== rluD – Ribosomal large subunit pseudouridine synthase D in Zymomonas mobilis [P50513] ==

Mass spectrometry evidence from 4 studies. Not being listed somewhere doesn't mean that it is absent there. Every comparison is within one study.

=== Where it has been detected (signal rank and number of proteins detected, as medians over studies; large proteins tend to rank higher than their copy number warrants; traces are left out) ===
cultured cells [no. 1100 of 1600 (2 studies)]

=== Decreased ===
cellobiose-adapted growth vs glucose growth [cell pellets of Zymomonas mobilis ZM4 expressing Caulobacter crescentus glycosyl hydrolase GH3]: 1.7x (n=3)
0.15 M isobutanol vs untreated minimal medium [Zymomonas mobilis ZM4 cultures grown anaerobically]: 1.8x (n=4)